## lpoB (Penicillin-binding protein activator LpoB) in Proteus mirabilis

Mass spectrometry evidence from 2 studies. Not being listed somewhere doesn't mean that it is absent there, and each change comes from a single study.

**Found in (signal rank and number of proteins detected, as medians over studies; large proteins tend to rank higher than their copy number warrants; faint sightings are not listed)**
• biofilm (Proteus mirabilis with Escherichia coli); no. 930 of 5300 (1 study)
• biofilm (Proteus mirabilis with Enterococcus faecalis); no. 950 of 5000 (1 study)
• biofilm (Proteus mirabilis with Escherichia coli with Enterococcus faecalis); no. 1000 of 5700 (1 study)
• cultured cells; no. 1100 of 1700 (1 study)